**cmtr-1, Cap-specific mRNA (nucleoside-2'-O-)-methyltransferase 1 in Caenorhabditis elegans**

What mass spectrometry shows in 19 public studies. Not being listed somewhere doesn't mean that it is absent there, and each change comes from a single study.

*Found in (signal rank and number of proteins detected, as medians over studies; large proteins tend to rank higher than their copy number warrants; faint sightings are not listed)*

• young adult [no. 2500 of 5200 (2 studies, 2400 to 2600)]
• L4 larva [no. 2700 of 6000 (1 study)]
• larva [no. 2000 of 3300 (1 study)]
• whole organism [no. 2500 of 4500 (5 studies, 1800 to 3100)]
• whole animal [no. 2700 of 5000 (3 studies, 1900 to 3100)]
• dauer larva [no. 2200 of 3100 (1 study)]
• whole body [no. 3200 of 5300 (4 studies, 2200 to 3300)]

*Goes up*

• single whole adult Caenorhabditis elegans worms; adult day 10 vs adult day 5: 1.9x (n=10)
• insoluble fraction of lysate from non-synchronized hsp-17 deletion Caenorhabditis elegans heated at 37 °C; added Sip1 vs no added chaperone: 3.7x (n=4)
• whole adult Caenorhabditis elegans worms fed E. coli HT115; adult day 12 vs adult day 2, both control RNAi: 1.8x (n=5)

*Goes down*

• single whole adult Caenorhabditis elegans worms; adult day 5 vs adult day 1: 1.8x (n=11)
• soluble fraction of lysate from non-synchronized hsp-17 deletion Caenorhabditis elegans heated at 37 °C; added Hsp17 vs no added chaperone: 2.3x (n=4)
• soluble fraction of lysate from non-synchronized hsp-17 deletion Caenorhabditis elegans heated at 37 °C; added Sip1 vs no added chaperone: 4.6x (n=4)

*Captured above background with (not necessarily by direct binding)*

• anti-GFP nanobody pull-downs from embryo extracts of C. elegans expressing GFP-3xFLAG-CMTR-1; GFP-CMTR-1 pull-down vs control beads: 13000x (n=4)
• streptavidin pull-downs from Caenorhabditis elegans worms; UFD-3 TurboID pull-down vs no TurboID control: 3.7x (n=3)